Proteins captured by wild-type versus binding-defective 14-3-3 epsilon from rat embryonic cortical neuron lysate

Lysates of cultured cortical neurons from embryonic rats were incubated with GST-tagged 14-3-3 epsilon bound to glutathione beads, and the captured proteins were identified. The wild-type bait was compared with a K49E mutant, which disrupts the groove that binds phosphorylated client motifs, so proteins enriched on wild-type beads are candidate phosphorylation-dependent 14-3-3 clients. Both pull-downs contained only the ethanol vehicle.

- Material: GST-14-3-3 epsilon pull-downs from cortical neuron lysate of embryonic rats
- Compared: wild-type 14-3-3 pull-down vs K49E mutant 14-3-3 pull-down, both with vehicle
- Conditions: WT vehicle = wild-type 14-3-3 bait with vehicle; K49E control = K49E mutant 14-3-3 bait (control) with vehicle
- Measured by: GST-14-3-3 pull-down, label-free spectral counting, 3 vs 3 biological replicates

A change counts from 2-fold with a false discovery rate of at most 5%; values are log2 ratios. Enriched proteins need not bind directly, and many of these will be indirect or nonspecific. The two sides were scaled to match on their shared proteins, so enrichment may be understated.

Of 777 proteins compared, 108 were enriched.

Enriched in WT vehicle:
- Clasp2 | +5.5, 3/3 agree
- Arhgap21 | +4.6, 3/3 agree
- Srcin1 | +4.5, 3/3 agree
- Nav1 | +4.4, 3/3 agree
- Jakmip1 | +4.3, 3/3 agree
- Rapgef2 | +4.1, 3/3 agree
- Cep170 | +3.9, 3/3 agree
- Frmd4a | +3.8, 3/3 agree
- Brsk1 | +3.6, 3/3 agree
- Cracd | +3.6, 3/3 agree
- Pak5 | +3.5, 3/3 agree
- Cyth2 | +3.5, 3/3 agree
- Mast1 | +3.4, 3/3 agree
- Luc7l2 | +3.4, 3/3 agree
- Ankrd34a | +3.2, 3/3 agree
- Kif5b | +3.2, 3/3 agree
- Dpysl5 | +3.0, 3/3 agree
- Armc10 | +2.9, 3/3 agree
- Dclk2 | +2.8, 3/3 agree
- Clasp1 | +2.4, 3/3 agree
- Srsf1 | +2.3, 3/3 agree
- Map1b | +2.3, 3/3 agree
- Rims1 | +1.9, 3/3 agree
- Kif5c | +1.8, 3/3 agree
- Atat1 | +1.7, 3/3 agree
- Dcx | +1.1, 3/3 agree

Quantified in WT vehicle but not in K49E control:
- rCG_29130 | 3/3 replicates
- Syn3 | 3/3 replicates
- Erc1 | 3/3 replicates
- Kif21b | 3/3 replicates
- Srrm2 | 3/3 replicates
- Srgap1 | 3/3 replicates
- Srgap3 | 3/3 replicates
- Baiap2 | 3/3 replicates
- Srgap2 | 3/3 replicates
- Prickle2 | 3/3 replicates
- Dock7 | 3/3 replicates
- Shank1 | 3/3 replicates
- Arhgap23 | 3/3 replicates
- Ctnnd1 | 3/3 replicates
- Nav3 | 3/3 replicates
- Nedd4l | 3/3 replicates
- Camsap2 | 3/3 replicates
- Pfkfb2 | 3/3 replicates
- Sorbs2 | 3/3 replicates
- Ppm1h | 3/3 replicates
- Syn2 | 3/3 replicates
- Syn1 | 3/3 replicates
- Ablim1 | 3/3 replicates
- Psd3 | 3/3 replicates
- Crtc1 | 3/3 replicates
- Tsc2 | 3/3 replicates
- Mycbp2 | 3/3 replicates
- Kif2a | 3/3 replicates
- Arhgap33 | 3/3 replicates
- Syngap1 | 3/3 replicates
- Clvs1 | 3/3 replicates
- Git1 | 3/3 replicates
- Agap1 | 3/3 replicates
- Prpf38b | 3/3 replicates
- Reep1 | 3/3 replicates
- Camsap3 | 3/3 replicates
- Tanc2 | 3/3 replicates
- Pgam5 | 3/3 replicates
- Agap2 | 3/3 replicates
- Caskin1 | 3/3 replicates
- Map4k4 | 3/3 replicates
- Pitpnc1 | 3/3 replicates
- Epb41l1 | 3/3 replicates
- Limch1 | 3/3 replicates
- Usp8 | 3/3 replicates
- Larp1 | 3/3 replicates
- Ksr1 | 3/3 replicates
- Tsc1 | 3/3 replicates
- Kiaa0930 | 3/3 replicates
- Camk2b | 3/3 replicates
- Tpd52l2 | 3/3 replicates
- Rims3 | 3/3 replicates
- Trim32 | 3/3 replicates
- Cep170b | 3/3 replicates
- rCG_56244 | 3/3 replicates
- Fam110b | 3/3 replicates
- Map7d1 | 3/3 replicates
- Dbnl | 3/3 replicates
- Znrf2 | 3/3 replicates
- Gab2 | 3/3 replicates
- Gsk3a | 3/3 replicates
- Brsk2 | 3/3 replicates
- Tpd52 | 3/3 replicates
- Skp1 | 3/3 replicates
- Mff | 3/3 replicates
- Tbc1d10b | 3/3 replicates
- Cdc42ep4 | 3/3 replicates
- Casp3 | 3/3 replicates
- Hectd4 | 3/3 replicates
- Cyth3 | 3/3 replicates
- Hsbp1 | 3/3 replicates
- Shank3 | 3/3 replicates
- Srrm1 | 3/3 replicates
- rCG_57450 | 3/3 replicates
- Raf1 | 3/3 replicates
- R3hdm2 | 3/3 replicates
- Tra2b | 3/3 replicates
- Eif4b | 3/3 replicates
- Clvs2 | 3/3 replicates
- rCG_53354 | 3/3 replicates
- Aak1 | 3/3 replicates
- Srsf10 | 3/3 replicates

The enriched proteins are mostly regulators of the cytoskeleton and small GTPases: microtubule plus-end and motor proteins (CLASP1 and CLASP2, NAV1, CEP170, KIF5B, KIF5C, KIF21B), Rho GTPase-activating proteins (ARHGAP21, ARHGAP23, SRGAP1 to 3), and the Rap1 exchange factor RAPGEF2. Several kinases (BRSK1, PAK5, MAST1, DCLK2) and synaptic scaffolds such as SHANK1, ERC1 and RIMS1 are also enriched. A pull-down with a recombinant bait reports binding capacity in lysate, not complexes present in the intact neuron.